dcxr (L-xylulose reductase), Danio rerio

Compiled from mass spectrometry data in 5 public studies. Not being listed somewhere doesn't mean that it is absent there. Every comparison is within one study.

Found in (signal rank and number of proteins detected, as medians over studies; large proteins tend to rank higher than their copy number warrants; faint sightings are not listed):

• sperm | #1700 of 4700 (1 study)
• embryo | #1800 of 3800 (1 study)
• PAC2 cells | #3600 of 6400 (1 study)
• ventricle | #3400 of 5000 (1 study)
• atrium | #3600 of 5300 (1 study)
• larval trunk | #4200 of 6800 (1 study)